Title: GM3 34:2;O2

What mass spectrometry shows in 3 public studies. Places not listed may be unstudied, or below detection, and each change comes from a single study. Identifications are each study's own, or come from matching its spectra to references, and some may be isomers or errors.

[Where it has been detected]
• blood plasma (Homo sapiens) [1 study]
• aortic valve (Homo sapiens) [1 study]
• RCC4 cells (Homo sapiens) [1 study]

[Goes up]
• fibrotic vs mildly diseased section, in tricuspid aortic valve tissue from female patients with fibro-calcific aortic valve disease: 4.6x (n=6)
• calcific vs mildly diseased section, in tricuspid aortic valve tissue from female patients with fibro-calcific aortic valve disease: 5.2x (n=6)
• calcific vs mildly diseased section, in bicuspid aortic valve tissue from male patients with fibro-calcific aortic valve disease: 1.9x (n=4)
• fibrotic vs mildly diseased section, in bicuspid aortic valve tissue from female patients with fibro-calcific aortic valve disease: 2.6x (n=4)